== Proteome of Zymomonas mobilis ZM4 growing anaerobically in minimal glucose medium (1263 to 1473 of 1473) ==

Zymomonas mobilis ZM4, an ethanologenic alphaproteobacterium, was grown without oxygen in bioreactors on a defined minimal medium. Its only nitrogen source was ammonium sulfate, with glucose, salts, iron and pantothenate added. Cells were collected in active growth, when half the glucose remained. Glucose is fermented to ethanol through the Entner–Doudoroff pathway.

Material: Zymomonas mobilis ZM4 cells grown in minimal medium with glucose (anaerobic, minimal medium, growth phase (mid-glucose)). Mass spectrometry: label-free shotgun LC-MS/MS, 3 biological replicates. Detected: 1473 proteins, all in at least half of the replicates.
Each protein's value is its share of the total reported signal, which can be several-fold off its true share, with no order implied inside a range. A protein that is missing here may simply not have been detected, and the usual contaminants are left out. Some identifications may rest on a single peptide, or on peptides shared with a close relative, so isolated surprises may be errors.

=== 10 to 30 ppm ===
Leucyl/phenylalanyl-tRNA--protein transferase (aat); Phosphopantetheine adenylyltransferase (coaD); Glycerol-3-phosphate acyltransferase (plsY); Ribonuclease HII (rnhB); Holliday junction branch migration complex subunit RuvA (ruvA); Sec-independent protein translocase protein TatB (tatB); Thymidine kinase (tdk); Isoprenyl transferase (uppS); TonB-dependent receptor (ZMO0031).
UPF0260 protein ZMO0033 (ZMO0033); Sel1 domain protein repeat-containing protein (ZMO0044); Uncharacterized protein (ZMO0060); Response regulator receiver protein (ZMO0079); PepSY domain-containing protein (ZMO0112); Transcriptional regulator, BadM/Rrf2 family (ZMO0116); Thioesterase superfamily protein (ZMO0160); Uncharacterized protein (ZMO0175); Penicillin-binding protein 1A (ZMO0197).
DUF1330 domain-containing protein (ZMO0222); Type I secretion membrane fusion protein, HlyD family (ZMO0255); Uncharacterized protein (ZMO0265); Uncharacterized protein (ZMO0268); Uncharacterized protein (ZMO0269); ZMO0271; Transcriptional regulator, TetR family (ZMO0281); PepSY-associated TM helix domain protein (ZMO0301); L-2-amino-thiazoline-4-carboxylic acid hydrolase-like protein (ZMO0313).
Probable branched-chain-amino-acid aminotransferase (ZMO0343); Penicillin-binding protein 2 (ZMO0359); Aspartate racemase (ZMO0371); Phage major head protein (ZMO0387); Peptidase S74 domain-containing protein (ZMO0399); Transport permease protein (ZMO0406); ZMO0416; Ferredoxin (ZMO0456); Transcriptional regulator, LysR family (ZMO0471).
Peptidoglycan-binding LysM (ZMO0479); Surface antigen (D15) (ZMO0496); Sulphate transporter (ZMO0546); Binding-protein-dependent transport systems inner membrane component (ZMO0571); Glutaredoxin, GrxB family (ZMO0573); DUF1318 domain-containing protein (ZMO0666); Cupin domain-containing protein (ZMO0674); ZMO0680; Biotin carboxyl carrier protein of acetyl-CoA carboxylase (ZMO0736).
Transporter (ZMO0744); Transcriptional regulator, LysR family (ZMO0774); ZMO0784; Membrane bound FAD containing D-sorbitol dehydrogenase (ZMO0786); Cation diffusion facilitator family transporter (ZMO0866); Hopanoid-associated phosphorylase (ZMO0873); histidine kinase (ZMO0880); NERD domain protein (ZMO0894); Transcriptional regulator, MarR family (ZMO0940).
ABC transporter related protein (ZMO0981); MscS Mechanosensitive ion channel (ZMO0996); Sigma54 specific transcriptional acivator, PspF, Fis family (ZMO1061); Phage shock protein B (ZMO1064); histidine kinase (ZMO1102); histidine kinase (ZMO1162); N-formylglutamate amidohydrolase (ZMO1181); Major facilitator superfamily MFS_1 (ZMO1196); histidine kinase (ZMO1216).
Cytochrome c assembly protein (ZMO1255); DNA polymerase III chi subunit HolC (ZMO1308); OmpL-like beta-barrel porin-2 (ZMO1377); Phosphatidate cytidylyltransferase (ZMO1390); Permease YjgP/YjgQ family protein (ZMO1394); Ribosomal-protein-alanine acetyltransferase (ZMO1413); GumN family protein (ZMO1447); Deoxyribodipyrimidine photo-lyase (ZMO1450); Uncharacterized protein (ZMO1458).
Serine transporter (ZMO1465); Uncharacterized protein (ZMO1476); Uncharacterized protein (ZMO1506); Cytochrome d ubiquinol oxidase, subunit II (ZMO1572); Transcriptional regulator, LysR family (ZMO1574); Mg chelatase, subunit ChlI (ZMO1624); Type-5 uracil-DNA glycosylase (ZMO1648); Extensin family protein (ZMO1680); CDP-glycerol:poly(Glycerophosphate) glycerophosphotransferase (ZMO1734).
Glycosyl transferase group 1 (ZMO1735); ZMO1809; Nitrogen fixation protein NifX (ZMO1828); Glutamine amidotransferase class-I (ZMO1855); VIT family protein (ZMO1860); Aldolase (ZMO1875); Integrase family protein (ZMO1914); Sulfatase (ZMO1923); ZMO2040.
ZMOp32x001; ZMOp33x002; ZMOp33x022; ZMOp33x026; ZMOp36x044; ZMOp39x030; ZMOp39x031.

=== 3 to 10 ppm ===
Probable chemoreceptor glutamine deamidase CheD (cheD); Heat-inducible transcription repressor HrcA (hrcA); Crossover junction endodeoxyribonuclease RuvC (ruvC); tRNA(Ile)-lysidine synthase (tilS); UvrABC system protein C (uvrC); DNA gyrase inhibitor YacG (yacG); Heme chaperone HemW (ZMO0012); NAD-dependent epimerase/dehydratase (ZMO0101); Peptidase M48 Ste24p (ZMO0192); N-acetylmuramoyl-L-alanine amidase (ZMO0195); GCN5-related N-acetyltransferase (ZMO0208); Outer membrane autotransporter barrel domain protein (ZMO0213); ABC transporter related protein (ZMO0230); Type I secretion system ATPase (ZMO0254); histidine kinase (ZMO0258); Aspartyl protease (ZMO0263); Lipopolysaccharide export system protein LptC (ZMO0277); DUF445 domain-containing protein (ZMO0290).
Heat shock protein DnaJ domain protein (ZMO0336); histidine kinase (ZMO0480); AcrB/AcrD/AcrF family protein (ZMO0500); Uncharacterized protein (ZMO0502); Class I peptide chain release factor (ZMO0506); Phosphoesterase PA-phosphatase related protein (ZMO0513); Lipopolysaccharide assembly protein A domain-containing protein (ZMO0588); NifU-like involved in Fe-S cluster formation (ZMO0591); MotA/TolQ/ExbB proton channel (ZMO0616); OmpA-like domain-containing protein (ZMO0617); Flagellar secretion chaperone FliS (ZMO0652); Signal transduction protein (ZMO0686); Auxin Efflux Carrier (ZMO0688); ATPase involved in DNA replication initiation (ZMO0711); ZMO0718; Mov34/MPN/PAD-1 family protein (ZMO0751); Beta-lactamase domain protein (ZMO0777); TonB-dependent receptor (ZMO0789).
Uncharacterized protein (ZMO0793); ABC transporter related protein (ZMO0800); Helicase c2 (ZMO0892); NAD-dependent epimerase/dehydratase (ZMO0941); GCN5-related N-acetyltransferase (ZMO0950); Cytochrome c1 (ZMO0958); Xanthine/uracil/vitamin C permease (ZMO0969); Periplasmic binding protein (ZMO0978); Cytoplasmic protein (ZMO1010); tRNA threonylcarbamoyladenosine biosynthesis protein TsaE (ZMO1101); Cyclase/dehydrase (ZMO1131); CDP-diacylglycerol--serine O-phosphatidyltransferase (ZMO1159); Antibiotic biosynthesis monooxygenase (ZMO1170); histidine kinase (ZMO1176); Uracil-DNA glycosylase superfamily (ZMO1185); Uncharacterized protein (ZMO1213); Anti-sigma factor NepR domain-containing protein (ZMO1215); Redoxin domain protein (ZMO1254).
Polysaccharide biosynthesis protein (ZMO1316); Transcriptional regulator, LysR family (ZMO1336); Putative quercetin 2,3-dioxygenase ZMO1337 (ZMO1337); Short-chain dehydrogenase/reductase SDR (ZMO1372); Transcriptional regulator, AraC family (ZMO1380); Aminotransferase class-III (ZMO1382); N-formylglutamate amidohydrolase (ZMO1395); Iron-sulfur cluster assembly accessory protein (ZMO1402); Thiamine monophosphate synthase (ZMO1425); Diacylglycerol kinase catalytic region (ZMO1428); Lysine exporter protein (LYSE/YGGA) (ZMO1456); Transglycosylase domain protein (ZMO1470); Uncharacterized protein (ZMO1477); ABC transporter related protein (ZMO1512); Heat shock protein DnaJ domain protein (ZMO1545); Transcriptional regulator, TetR family (ZMO1547); BolA family protein (ZMO1549); Aminoglycoside phosphotransferase (ZMO1567).
ZMO1584; Smr protein/MutS2 (ZMO1634); 2-amino-4-hydroxy-6-hydroxymethyldihydropteridine pyrophosphokinase (ZMO1647); Disulfide bond formation protein DsbB (ZMO1668); Uncharacterized protein (ZMO1670); Uncharacterized protein (ZMO1672); Uncharacterized transporter ZMO1681 (ZMO1681); Uncharacterized protein (ZMO1700); PurR-regulated permease PerM (ZMO1711); HNH nuclease domain-containing protein (ZMO1759); Uncharacterized protein (ZMO1786); FeMo cofactor biosynthesis protein NifB (ZMO1817); Nitrogenase iron-molybdenum cofactor biosynthesis protein NifE (ZMO1826); Nitrogenase iron-molybdenum cofactor biosynthesis protein NifN (ZMO1827); Alginate export domain-containing protein (ZMO1849); Transcriptional regulator, GntR family with aminotransferase domain (ZMO1854); Biotin/acetyl-CoA-carboxylase ligase (ZMO1868); D-isomer specific 2-hydroxyacid dehydrogenase NAD-binding protein (ZMO1883).
Uncharacterized protein (ZMO1916); ATP synthase protein I (ZMO2005); Uncharacterized protein (ZMO2026); ZMOp32x008; ZMOp33x019; ZMOp33x029; ZMOp36x011; ZMOp36x022; ZMOp36x029; ZMOp36x030; ZMOp36x031; ZMOp36x051; ZMOp39x004; ZMOp39x007; ZMOp39x015.

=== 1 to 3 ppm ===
Chloride channel core (ZMO0841); Uncharacterized protein (ZMO0877); Uncharacterized protein (ZMO1080); ZMO1662; CDP-glycerol:poly(Glycerophosphate) glycerophosphotransferase (ZMO1777); Dihydrodipicolinate synthetase (ZMO1853); Transcriptional regulator, ArgP, LysR family (ZMO1974); ZMO2056; ZMOp33x006.